CAPN6 Calpain 6 in Gallus gallus

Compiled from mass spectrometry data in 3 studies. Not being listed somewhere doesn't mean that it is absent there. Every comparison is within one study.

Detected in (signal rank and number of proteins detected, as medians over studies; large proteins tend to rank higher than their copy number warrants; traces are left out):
* bursa of Fabricius (Gallus gallus with Reticuloendotheliosis virus); #3400 of 5600 (1 study)

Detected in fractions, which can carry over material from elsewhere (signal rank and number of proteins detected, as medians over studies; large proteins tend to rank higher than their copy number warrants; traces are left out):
* pectoralis major muscle, sarcoplasmic reticulum; #140 of 1700 (1 study)

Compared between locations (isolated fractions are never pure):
* migrasomes (trypsin) vs cell body, in Gallus gallus embryo cells: 1.8x higher (n=2)